Homo sapiens Anoctamin-8 (ANO8)

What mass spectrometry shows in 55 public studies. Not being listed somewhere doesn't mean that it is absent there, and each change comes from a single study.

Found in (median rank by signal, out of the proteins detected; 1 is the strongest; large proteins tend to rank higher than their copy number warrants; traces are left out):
granulosa cells | rank 2000 of 4600 (1 study)
prefrontal cortex | rank 3300 of 8500 (1 study)
NCI-H929 cells | rank 3500 of 8500 (1 study)
iPSC-derived neural cells | rank 3500 of 8300 (1 study)
skeletal muscle | rank 2900 of 5100 (1 study)
valve interstitial cells | rank 3600 of 7600 (1 study)
brain | rank 3200 of 5500 (2 studies, 2600 to 3900)
glioblastoma | rank 3200 of 5000 (2 studies, 2000 to 4300)
entorhinal cortex | rank 3200 of 4800 (1 study)
medulloblastoma | rank 4200 of 8200 (1 study)
22Rv1 cells | rank 3300 of 5100 (1 study)
medulloblastoma tumor | rank 4300 of 8300 (1 study)
substantia nigra | rank 3400 of 5200 (1 study)
D283 Med cells | rank 5000 of 9600 (1 study)
SH-SY5Y cells | rank 5000 of 9400 (3 studies, 4700 to 5100)
glioma stem cells | rank 4300 of 7000 (1 study)
cortical organoids | rank 4100 of 6100 (1 study)
induced neurons | rank 4600 of 7800 (2 studies, 3600 to 5700)
iPSC-derived neurons | rank 4600 of 7600 (2 studies, 4400 to 4800)
iPSC-derived neuronal cells | rank 4800 of 7600 (1 study)
JJN-3 cells | rank 5200 of 8400 (1 study)
hESC-derived organoids | rank 5000 of 7200 (1 study)
HepG2 cells | rank 5500 of 8200 (1 study)
MDA-MB-468 cells | rank 6400 of 11000 (1 study)
KCNR cells | rank 5900 of 8700 (1 study)
MAST109 cells | rank 5900 of 8700 (1 study)
Merkel cell carcinoma xenograft tumor (Homo sapiens with Mus musculus) | rank 7300 of 11000 (1 study)
SK-MEL-28 cells | rank 7400 of 11000 (1 study)

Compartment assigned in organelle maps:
endoplasmic reticulum membrane (UniProt gives cell membrane) | HEK293 cells
endoplasmic reticulum (UniProt gives cell membrane) | iNeurons

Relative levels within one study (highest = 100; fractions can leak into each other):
upper aerodigestive tract cancer cell lines 100, thyroid cancer cells 84, lung cancer cell lines 63, esophagus cancer cell lines 63, down to large intestine cancer cell lines 40
HCC1187 cells 100, HCC70 cells 63, HCC1954 cells 37, HCC1937 cells 31, down to SK-BR-3 cells 24
MDA-MB-157 cells 100, HCC1419 cells 79, SUM149PT cells 61, HCC1143 cells 54, down to CAL-51 cells 34
MDA-MB-468 cells 100, SUM185PE cells 62, HCC1599 cells 59, BT-549 cells 47, down to HCC2157 cells 34
TALL-104 cells 100, ALL-SIL cells 91, ALL-PO cells 91, COG-LL-394h cells 91, down to CCRF-SB cells 33

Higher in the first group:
human cerebral organoids derived from stem cells; day 43 vs day 0 of differentiation: 1.7x (n=4)
human cerebral organoids derived from stem cells; day 70 vs day 0 of differentiation: 1.8x (n=4)
human cerebral organoids derived from stem cells; day 120 vs day 0 of differentiation: 1.7x (n=4)
10-week cortical organoids differentiated from human induced pluripotent stem cells vs human induced pluripotent stem cells (UCLiOO017-A-1 line); cortical organoids (IDMA medium) vs undifferentiated iPSCs: quantified only in IDMA organoid (n=3)
10-week cortical organoids differentiated from human induced pluripotent stem cells vs human induced pluripotent stem cells (UCLiOO017-A-1 line); cortical organoids (BrainPhys medium) vs undifferentiated iPSCs: quantified only in BrainPhys organoid (n=3)
human gingival fibroblasts cultured in vitro; HSV-1 infection 36 h vs 0 h: 1.9x (n=3)
human gingival fibroblasts cultured in vitro; HSV-1 infection 72 h vs 0 h: 1.7x (n=3)
human Hs578T breast cancer cells; CD44 siRNA knockdown vs control: 1.3x (n=3)
human hiPSC-derived Ngn2-induced neurons vs human hiPSCs; Ngn2-induced neurons (18 days) vs hiPSCs: 10x (n=2)
H9 human embryonic stem cells differentiating into induced neurons by NGN2 induction; day 1 vs day 0 of neuronal differentiation: 1.4x (n=2)
H9 human embryonic stem cells differentiating into induced neurons by NGN2 induction; day 2 vs day 0 of neuronal differentiation: 2.2x (n=2)
H9 human embryonic stem cells differentiating into induced neurons by NGN2 induction; day 4 vs day 0 of neuronal differentiation: 3.2x (n=2)
H9 human embryonic stem cells differentiating into induced neurons by NGN2 induction; day 6 vs day 0 of neuronal differentiation: 5.4x (n=2); this study has 3 more such comparisons
human KOLF2.1J iPSCs differentiated into neurons in culture; day 3 of neuronal differentiation vs undifferentiated iPSCs: 5.2x (n=5)
human KOLF2.1J iPSCs differentiated into neurons in culture; day 7 of neuronal differentiation vs undifferentiated iPSCs: 19x (n=5)
human KOLF2.1J iPSCs differentiated into neurons in culture; day 10 of neuronal differentiation vs undifferentiated iPSCs: 21x (n=5)
human KOLF2.1J iPSCs differentiated into neurons in culture; day 14 of neuronal differentiation vs undifferentiated iPSCs: 22x (n=5); this study has 2 more such comparisons
human PC3 prostate cancer cells vs human RWPE-1 benign prostate epithelial cells; PC3 prostate cancer cells vs benign RWPE-1 cells, both in MEM: quantified only in PC3 (n=3)
human ReNcell neural stem cells differentiated into neurons; day 8 vs day 0 of neuronal induction, 2D culture: 1.7x (n=2)
human ReNcell neural stem cells differentiated into neurons; day 18 vs day 0 of neuronal induction, 2D culture: 2.3x (n=2)
human ReNcell neural stem cells differentiated into neurons; day 8 vs day 0 of neuronal induction, 3D culture: 1.7x (n=2)
human ReNcell neural stem cells differentiated into neurons; day 18 vs day 0 of neuronal induction, 3D culture: 2x (n=2)
human SH-SY5Y neuroblastoma cells; differentiated vs undifferentiated, wild type: 2.6x (n=3)
human SH-SY5Y neuroblastoma cells; FT671 vs DMSO, undifferentiated: 2.3x (n=3)
human SW1222 colorectal cancer cells; acidic pH 6.4 vs pH 7.4, both in hypoxia: 1.6x (n=3)
human U251 glioblastoma cells under continuous temozolomide treatment; temozolomide for 6 days vs untreated: 2.3x (n=5)

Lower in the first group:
patient-derived GNS166 glioma stem cells cultured as adherent neural stem cell cultures; 5 µM FRB44 vs untreated: 1.7x (n=4)
human HCT-116 colon cancer cells; CB093 (24 h) vs DMSO: 1.6x (n=4)
proliferative early-passage human IMR90 lung fibroblasts; DMAG-17 (3 days) vs untreated: 1.5x (n=3)
proliferative early-passage human IMR90 lung fibroblasts; serum starvation (0.01% FBS, 1 day) vs complete medium: 2.6x (n=3)
human induced pluripotent stem cell-derived retinal pigment epithelium monolayers; 48 h after enzymatic dissociation vs undissociated monolayer: 1.5x (n=3)
in vitro differentiated human SGBS adipocytes; 10 µM TBBPA vs DMSO (4 days): quantified only in DMSO 4 days (n=4)
human UM-Chor1 chordoma cells expressing Cas9; TBXT-inhibiting DARPin D4 vs control DARPin E3_5, both with IGFBP3 knockout: 1.8x (n=3)

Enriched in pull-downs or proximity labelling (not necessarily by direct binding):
streptavidin pull-downs from ER membrane fractions of human HEK293T cells treated with oleic acid; TurboID-TMEM120A vs TurboID-NES: quantified only in TMEM120A (n=3)

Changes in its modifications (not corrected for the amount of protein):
S641 phosphorylation (Q9HCE9): human BL-2 Burkitt lymphoma cells; 30 min anti-IgM stimulation vs unstimulated, both with DMSO solvent: 1.4x higher (n=2)
S641 phosphorylation (Q9HCE9): human BT-474 cells; 10% serum (10 min) vs untreated: 1.6x higher (n=4)
S641 phosphorylation (Q9HCE9): human DLD-1 cells; 10% serum (10 min) vs untreated: 2.3x higher (n=4)
S641 phosphorylation (Q9HCE9): human PANC-1 pancreatic carcinoma cells; vvDD-IL2 vaccinia virus infection vs mock: 1.4x higher (n=4)
S641 phosphorylation (Q9HCE9): human SH-SY5Y neuroblastoma cells, serum-starved for 4 h; 1Ins analog (10 nM, 15 min) vs unstimulated: 2.2x higher (n=6)